Homo sapiens KIAA0100 (KIAA0100, isoform CRA_a)

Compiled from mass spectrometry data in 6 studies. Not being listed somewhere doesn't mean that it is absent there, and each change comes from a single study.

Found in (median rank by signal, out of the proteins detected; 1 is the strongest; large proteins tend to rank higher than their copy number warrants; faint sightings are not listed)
• HCT116 cells [no. 3500 of 7500 (2 studies, 3500 to 3600)]
• iPSC-derived microglia [no. 3300 of 6500 (1 study)]
• NALM-6 cells [no. 4600 of 8100 (1 study)]
• K562 cells [no. 4800 of 8100 (1 study)]

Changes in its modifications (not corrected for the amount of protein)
• S1951 phosphorylation (Q08E86): human pluripotent stem cells differentiating into cerebral organoids; 8 days vs 0 min of differentiation: 1.4× higher (n=4)
• T125 phosphorylation (K7EQR3): human RPE-1 retinal pigment epithelial cells; DYRK1A(WT)-SFB overexpression vs parental: 1.7× higher (n=4)
• T125 phosphorylation (K7EQR3): human RPE-1 retinal pigment epithelial cells; kinase-dead DYRK1A(K188R)-SFB vs wild-type DYRK1A-SFB overexpression: 2.5× lower (n=4)